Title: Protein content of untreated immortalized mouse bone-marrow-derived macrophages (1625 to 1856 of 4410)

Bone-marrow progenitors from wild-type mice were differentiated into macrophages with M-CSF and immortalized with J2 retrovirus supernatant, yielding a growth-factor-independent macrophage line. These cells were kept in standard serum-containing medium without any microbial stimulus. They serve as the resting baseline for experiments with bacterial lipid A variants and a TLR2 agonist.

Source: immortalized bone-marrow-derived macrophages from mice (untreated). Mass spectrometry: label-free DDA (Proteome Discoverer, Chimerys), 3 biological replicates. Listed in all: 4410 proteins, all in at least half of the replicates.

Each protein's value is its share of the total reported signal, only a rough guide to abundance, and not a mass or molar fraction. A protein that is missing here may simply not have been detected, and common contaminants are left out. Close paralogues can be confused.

Histone H1.5 (H1-5): 63 ppm; Cell growth-regulating nucleolar protein (Lyar): 63 ppm; Peptidyl-prolyl cis-trans isomerase FKBP5 (Fkbp5): 63 ppm; Cytochrome c oxidase subunit 5B, mitochondrial (Cox5b): 63 ppm; N-acetyltaurine hydrolase (Pter): 63 ppm; Pyrroline-5-carboxylate reductase 2 (Pycr2): 63 ppm; Ribosomal oxygenase 1 (Riox1): 63 ppm; Paxillin (Pxn): 62 ppm; c-Myc-binding protein (Mycbp): 62 ppm; Kinesin-like protein KIF11 (Kif11): 62 ppm; E3 ubiquitin-protein ligase BRE1A (Rnf20): 62 ppm; A-kinase anchor protein 8 (Akap8): 62 ppm; Serine/threonine-protein phosphatase CPPED1 (Cpped1): 62 ppm; Exocyst complex component 1 (Exoc1): 62 ppm; Dynein light chain Tctex-type 1 (Dynlt1): 62 ppm; RNA exonuclease 4 (Rexo4): 61 ppm; D-glutamate cyclase, mitochondrial (Dglucy): 61 ppm; Probable E3 ubiquitin-protein ligase HERC4 (Herc4): 61 ppm; H/ACA ribonucleoprotein complex subunit 1 (Gar1): 61 ppm; General transcription factor IIF subunit 1 (Gtf2f1): 61 ppm; Cytosolic purine 5'-nucleotidase (Nt5c2): 61 ppm; Tyrosine-protein phosphatase non-receptor type 23 (Ptpn23): 61 ppm; Glutathione synthetase (Gss): 61 ppm; Poly [ADP-ribose] polymerase 1 (Parp1): 61 ppm; Exocyst complex component 4 (Exoc4): 61 ppm; Ras association domain-containing protein 2 (Rassf2): 61 ppm; Bifunctional coenzyme A synthase (Coasy): 61 ppm.
Acyl-coenzyme A thioesterase 9, mitochondrial (Acot9): 61 ppm; Translation initiation factor eIF2B subunit alpha (Eif2b1): 61 ppm; WASH complex subunit 4 (Washc4): 61 ppm; V-type proton ATPase 116 kDa subunit a 1 (Atp6v0a1): 61 ppm; Heterogeneous nuclear ribonucleoprotein U-like protein 1 (Hnrnpul1): 61 ppm; Glycerol-3-phosphate phosphatase (Pgp): 61 ppm; NEDD8-activating enzyme E1 catalytic subunit (Uba3): 61 ppm; Phospholipid hydroperoxide glutathione peroxidase GPX4 (Gpx4): 61 ppm; Lipoprotein lipase (Lpl): 61 ppm; Protein AATF (Aatf): 60 ppm; Cytochrome c oxidase copper chaperone (Cox17): 60 ppm; Gamma-parvin (Parvg): 60 ppm; Guanine nucleotide-binding protein G(s) subunit alpha isoforms XLas (Gnas): 60 ppm; Nuclear pore complex protein Nup133 (Nup133): 60 ppm; Rab3 GTPase-activating protein catalytic subunit (Rab3gap1): 60 ppm; Probable ATP-dependent RNA helicase DDX41 (Ddx41): 60 ppm; Serine/threonine-protein phosphatase 6 catalytic subunit (Ppp6c): 60 ppm; Serine/threonine-protein phosphatase 4 regulatory subunit 3A (Ppp4r3a): 60 ppm; Parafibromin (Cdc73): 60 ppm; Charged multivesicular body protein 2a (Chmp2a): 60 ppm; Protein MEMO1 (Memo1): 60 ppm; Zinc finger CCCH domain-containing protein 18 (Zc3h18): 60 ppm; Ras and Rab interactor 2 (Rin2): 60 ppm; 3-hydroxyisobutyryl-CoA hydrolase, mitochondrial (Hibch): 60 ppm; NudC domain-containing protein 1 (Nudcd1): 60 ppm; Probable RNA-binding protein EIF1AD (Eif1ad): 60 ppm; Microtubule-associated protein 1S (Map1s): 60 ppm.
Nonsense-mediated mRNA decay factor SMG9 (Smg9): 60 ppm; Cholesin (Chlsn): 60 ppm; Cyclin-G-associated kinase (Gak): 60 ppm; Protein phosphatase methylesterase 1 (Ppme1): 60 ppm; Methenyltetrahydrofolate synthase domain-containing protein (Mthfsd): 60 ppm; Vacuolar protein-sorting-associated protein 36 (Vps36): 60 ppm; Cohesin subunit SA-2 (Stag2): 60 ppm; Rab GDP dissociation inhibitor alpha (Gdi1): 60 ppm; PC4 and SFRS1-interacting protein (Psip1): 60 ppm; Glycine amidinotransferase, mitochondrial (Gatm): 59 ppm; Ribosome biogenesis regulatory protein homolog (Rrs1): 59 ppm; Lymphokine-activated killer T-cell-originated protein kinase (Pbk): 59 ppm; Complement C1q subcomponent subunit C (C1qc): 59 ppm; High mobility group nucleosome-binding domain-containing protein 5 (Hmgn5): 59 ppm; NADH-cytochrome b5 reductase 3 (Cyb5r3): 59 ppm; U3 small nucleolar RNA-associated protein 4 homolog (Utp4): 59 ppm; U4/U6 small nuclear ribonucleoprotein Prp3 (Prpf3): 59 ppm; 3-hydroxyisobutyrate dehydrogenase, mitochondrial (Hibadh): 59 ppm; Mitochondrial import inner membrane translocase subunit Tim10 (Timm10): 59 ppm; Tyrosine-protein kinase Lyn (Lyn): 59 ppm; Endoribonuclease LACTB2 (Lactb2): 59 ppm; Ubiquitin-fold modifier 1 (Ufm1): 59 ppm; Rho-associated protein kinase 1 (Rock1): 59 ppm; N-myc-interactor (Nmi): 59 ppm; Tyrosine-protein phosphatase non-receptor type 12 (Ptpn12): 59 ppm; Brefeldin A-inhibited guanine nucleotide-exchange protein 2 (Arfgef2): 59 ppm; Deoxyuridine 5'-triphosphate nucleotidohydrolase (Dut): 59 ppm.
U3 small nucleolar ribonucleoprotein protein MPP10 (Mphosph10): 58 ppm; Signal transducer and transcription activator 6 (Stat6): 58 ppm; Ubiquitin-like protein 4A (Ubl4a): 58 ppm; Dehydrogenase/reductase SDR family member 1 (Dhrs1): 58 ppm; Ubiquitin carboxyl-terminal hydrolase 25 (Usp25): 58 ppm; Nuclear RNA export factor 1 (Nxf1): 58 ppm; Tumor necrosis factor receptor type 1-associated DEATH domain protein (Tradd): 58 ppm; Sorting nexin-18 (Snx18): 58 ppm; Proteasome assembly chaperone 1 (Psmg1): 58 ppm; Deoxyribonuclease-2-alpha (Dnase2): 58 ppm; Serine/threonine-protein phosphatase 6 regulatory subunit 1 (Ppp6r1): 58 ppm; CYFIP-related Rac1 interactor A (Cyria): 58 ppm; Protein phosphatase 1 regulatory subunit 14B (Ppp1r14b): 58 ppm; Inosine triphosphate pyrophosphatase (Itpa): 58 ppm; Sp110 nuclear body protein (Sp110): 58 ppm; Periodic tryptophan protein 2 homolog (Pwp2): 58 ppm; Myelin expression factor 2 (Myef2): 58 ppm; Translation initiation factor eIF2B subunit epsilon (Eif2b5): 58 ppm; Glutamate-rich WD repeat-containing protein 1 (Grwd1): 58 ppm; Peptidyl-prolyl cis-trans isomerase H (Ppih): 57 ppm; Actin-histidine N-methyltransferase (Setd3): 57 ppm; Extracellular sulfatase Sulf-2 (Sulf2): 57 ppm; Small ribosomal subunit protein uS12 (Rps23): 57 ppm; Triokinase/FMN cyclase (Tkfc): 57 ppm; Golgi reassembly-stacking protein 2 (Gorasp2): 57 ppm; Transient receptor potential cation channel subfamily V member 2 (Trpv2): 57 ppm; Nuclear pore complex protein Nup54 (Nup54): 57 ppm.
KH homology domain-containing protein 4 (Khdc4): 57 ppm; Alpha-ketoglutarate-dependent dioxygenase FTO (Fto): 57 ppm; Splicing factor 3B subunit 4 (Sf3b4): 57 ppm; Zinc finger RNA-binding protein (Zfr): 57 ppm; U3 small nucleolar ribonucleoprotein protein IMP4 (Imp4): 57 ppm; Phosphatidylinositol 3-kinase regulatory subunit alpha (Pik3r1): 57 ppm; WASH complex subunit 5 (Washc5): 57 ppm; Vacuolar protein sorting-associated protein 26B (Vps26b): 57 ppm; 1,4-alpha-glucan-branching enzyme (Gbe1): 56 ppm; Oxygen-dependent coproporphyrinogen-III oxidase, mitochondrial (Cpox): 56 ppm; Ribosomal biogenesis protein LAS1L (Las1l): 56 ppm; Protein LZIC (Lzic): 56 ppm; Syntaxin-12 (Stx12): 56 ppm; Ragulator complex protein LAMTOR3 (Lamtor3): 56 ppm; 2'-5'-oligoadenylate synthase 1A (Oas1a): 56 ppm; Omega-amidase NIT2 (Nit2): 56 ppm; Arylsulfatase B (Arsb): 56 ppm; Target of Myb1 membrane trafficking protein (Tom1): 56 ppm; TIP41-like protein (Tiprl): 56 ppm; Nucleolar protein 11 (Nol11): 56 ppm; Vacuolar protein sorting-associated protein 53 homolog (Vps53): 56 ppm; WW domain-binding protein 11 (Wbp11): 56 ppm; Nucleoporin Nup43 (Nup43): 56 ppm; Platelet-activating factor acetylhydrolase IB subunit alpha2 (Pafah1b2): 56 ppm; Cytosolic Fe-S cluster assembly factor NUBP2 (Nubp2): 56 ppm; Peptidyl-prolyl cis-trans isomerase NIMA-interacting 4 (Pin4): 56 ppm; Elongation factor-like GTPase 1 (Efl1): 56 ppm.
L-xylulose reductase (Dcxr): 56 ppm; Elongator complex protein 3 (Elp3): 56 ppm; Nuclear cap-binding protein subunit 2 (Ncbp2): 55 ppm; Translation initiation factor eIF2B subunit delta (Eif2b4): 55 ppm; Kinesin-like protein KIF15 (Kif15): 55 ppm; Protein SDA1 homolog (Sdad1): 55 ppm; ADP-ribosylation factor-binding protein GGA1 (Gga1): 55 ppm; Aminoacyl tRNA synthase complex-interacting multifunctional protein 2 (Aimp2): 55 ppm; Cytohesin-4 (Cyth4): 55 ppm; CUGBP Elav-like family member 2 (Celf2): 55 ppm; Monocyte differentiation antigen CD14 (Cd14): 55 ppm; Ufm1-specific protease 2 (Ufsp2): 55 ppm; Tetratricopeptide repeat protein 27 (Ttc27): 55 ppm; RNA polymerase II-associated protein 3 (Rpap3): 55 ppm; Lys-63-specific deubiquitinase BRCC36 (Brcc3): 55 ppm; Inositol monophosphatase 2 (Impa2): 55 ppm; Vacuolar protein sorting-associated protein 33A (Vps33a): 55 ppm; tRNA (adenine(58)-N(1))-methyltransferase non-catalytic subunit TRM6 (Trmt6): 55 ppm; Nuclear autoantigen Sp-100 (Sp100): 55 ppm; Oxidation resistance protein 1 (Oxr1): 55 ppm; Bis(5'-nucleosyl)-tetraphosphatase [asymmetrical] (Nudt2): 55 ppm; DnaJ homolog subfamily C member 9 (Dnajc9): 55 ppm; MMS19 nucleotide excision repair protein homolog (Mms19): 55 ppm; Pachytene checkpoint protein 2 homolog (Trip13): 55 ppm; FMR1-interacting protein NUFIP2 (Nufip2): 54 ppm; Phosphoserine phosphatase (Psph): 54 ppm; Superkiller complex protein 3 (Skic3): 54 ppm.
Protein BUD31 homolog (Bud31): 54 ppm; Glycogen synthase kinase-3 beta (Gsk3b): 54 ppm; DENN domain-containing protein 4C (Dennd4c): 54 ppm; NAD-dependent protein deacetylase sirtuin-2 (Sirt2): 54 ppm; E3 ubiquitin-protein ligase ZNF598 (Znf598): 54 ppm; Spastin (Spast): 54 ppm; Tyrosine-protein phosphatase non-receptor type substrate 1 (Sirpa): 54 ppm; Beta-catenin-like protein 1 (Ctnnbl1): 54 ppm; Serine/threonine-protein phosphatase 6 regulatory ankyrin repeat subunit B (Ankrd44): 54 ppm; Bystin (Bysl): 54 ppm; Transmembrane 9 superfamily member 3 (Tm9sf3): 54 ppm; Tumor susceptibility gene 101 protein (Tsg101): 54 ppm; CD180 antigen (Cd180): 54 ppm; Prothymosin alpha (Ptma): 54 ppm; Zyxin (Zyx): 54 ppm; Nuclear inhibitor of protein phosphatase 1 (Ppp1r8): 54 ppm; WD repeat-containing protein 11 (Wdr11): 54 ppm; Protein HEXIM1 (Hexim1): 53 ppm; RNA-binding protein 12 (Rbm12): 53 ppm; Tropomyosin alpha-1 chain (Tpm1): 53 ppm; Serine/arginine repetitive matrix protein 1 (Srrm1): 53 ppm; Monocarboxylate transporter 4 (Slc16a3): 53 ppm; Protein-glutamine gamma-glutamyltransferase 2 (Tgm2): 53 ppm; ATP-binding cassette sub-family F member 3 (Abcf3): 53 ppm; Bromodomain-containing protein 4 (Brd4): 53 ppm; E3 ubiquitin-protein ligase UBR5 (Ubr5): 53 ppm; Nuclear factor NF-kappa-B p100 subunit (Nfkb2): 52 ppm.
Interferon-induced transmembrane protein 3 (Ifitm3): 52 ppm; Monocarboxylate transporter 1 (Slc16a1): 52 ppm; AP-2 complex subunit sigma (Ap2s1): 52 ppm; Protein S100-A6 (S100a6): 52 ppm; Terminal uridylyltransferase 4 (Tut4): 52 ppm; Polyadenylate-binding protein-interacting protein 1 (Paip1): 52 ppm; Histone H1.2 (H1-2): 52 ppm; Importin-11 (Ipo11): 52 ppm; NAD(P)H-hydrate epimerase (Naxe): 52 ppm; Probable ATP-dependent RNA helicase DDX20 (Ddx20): 52 ppm; Protein numb homolog (Numb): 52 ppm; Coiled-coil domain-containing protein 12 (Ccdc12): 52 ppm; Polyadenylate-binding protein 2 (Pabpn1): 52 ppm; Leucine-rich repeat flightless-interacting protein 2 (Lrrfip2): 52 ppm; Ras-related C3 botulinum toxin substrate 2 (Rac2): 52 ppm; Serine/threonine-protein phosphatase PGAM5, mitochondrial (Pgam5): 51 ppm; Ubiquitin-conjugating enzyme E2 C (Ube2c): 51 ppm; Regulation of nuclear pre-mRNA domain-containing protein 1B (Rprd1b): 51 ppm; Glycerol kinase (Gk): 51 ppm; Hepatoma-derived growth factor-related protein 2 (Hdgfl2): 51 ppm; Protein canopy homolog 3 (Cnpy3): 51 ppm; Glutamate--cysteine ligase catalytic subunit (Gclc): 51 ppm; U3 small nucleolar RNA-associated protein 25 homolog (Utp25): 51 ppm; Pre-mRNA-processing factor 6 (Prpf6): 51 ppm; Transcription factor A, mitochondrial (Tfam): 51 ppm; Ubiquitin carboxyl-terminal hydrolase 47 (Usp47): 51 ppm; Large ribosomal subunit protein bL28m (Mrpl28): 51 ppm.
Protein arginine N-methyltransferase 3 (Prmt3): 51 ppm; tRNA N6-adenosine threonylcarbamoyltransferase (Osgep): 51 ppm; Sorting nexin-4 (Snx4): 51 ppm; ER membrane protein complex subunit 8 (Emc8): 51 ppm; Protein PRRC2C (Prrc2c): 51 ppm; Signal transducer and activator of transcription 2 (Stat2): 51 ppm; Solute carrier family 25 member 3 (Slc25a3): 51 ppm; IST1 homolog (Ist1): 51 ppm; Xanthine dehydrogenase/oxidase (Xdh): 51 ppm; Density-regulated protein (Denr): 51 ppm; Spartin (Spart): 50 ppm; Periodic tryptophan protein 1 homolog (Pwp1): 50 ppm; UPF0690 protein C1orf52 homolog (Q9CWU4): 50 ppm; Succinate--CoA ligase [ADP/GDP-forming] subunit alpha, mitochondrial (Suclg1): 50 ppm; Deoxyhypusine hydroxylase (Dohh): 50 ppm; SWI/SNF complex subunit SMARCC2 (Smarcc2): 50 ppm.